Title: Metabolites identified by LC-MS/MS in pooled tissues of Rostellularia procumbens

Rostellularia procumbens (also known as Justicia procumbens) is a small herb of the acanthus family used in traditional Chinese medicine. Extracts from several of its tissues were pooled and analysed by liquid chromatography with tandem mass spectrometry. Compounds were named by matching their fragmentation spectra against reference libraries, so the list covers only what those libraries contain.

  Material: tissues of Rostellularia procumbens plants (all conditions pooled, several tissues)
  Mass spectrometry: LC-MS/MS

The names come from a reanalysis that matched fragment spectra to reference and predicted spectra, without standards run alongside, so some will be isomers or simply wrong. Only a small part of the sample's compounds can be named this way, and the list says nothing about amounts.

  4-Hydroxybenzoic acid
  4-Oxododecanedioic acid
  4-p-Coumaroylquinic acid
  5'-Methylthioadenosine
  Adenine
  Azelaic acid
  Caffeoylquinic acid
  Choline
  Citric acid
  Cryptochlorogenic acid
  Diphyllin
  Feruloyltyramine
  Glutamic acid
  Glutamine
  Guanine
  Guanosine
  Isosakuranetin
  Isoscoparin
  Jasmonic acid
  Kynurenine
  Methionine
  Methyl ferulate
  N-Acetylphenylalanine
  Pantothenic acid
  Phenylalanine
  Quinic acid
  Riboflavin
  Sebacic acid
  Secoisolariciresinol
  Sinapic acid
  Suberic acid
  Syringaldehyde
  Syringic acid
  Tryptophan
  Undecanedioic acid
  Vicenin 2

Diphyllin is an arylnaphthalene lignan typical of this genus, and secoisolariciresinol is a precursor in the lignan pathway. Alongside them are phenylpropanoids such as caffeoylquinic and coumaroylquinic acids, sinapic and syringic acids, and flavone C-glycosides such as vicenin 2 and isoscoparin. All names are library matches and have not been confirmed with standards.